# Chlorocebus sabaeus SEPTIN10 Septin 10

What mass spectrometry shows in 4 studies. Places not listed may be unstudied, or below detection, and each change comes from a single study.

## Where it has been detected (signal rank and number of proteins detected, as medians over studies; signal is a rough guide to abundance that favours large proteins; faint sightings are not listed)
  Vero E6 cells (Chlorocebus sabaeus with Severe acute respiratory syndrome coronavirus 2): rank 1500 of 4400 (3 studies, 1500 to 2200)
  Vero E6 cells: rank 1600 of 5100 (2 studies, 1600 to 1700)
  COS-7 cells: rank 3200 of 7900 (1 study)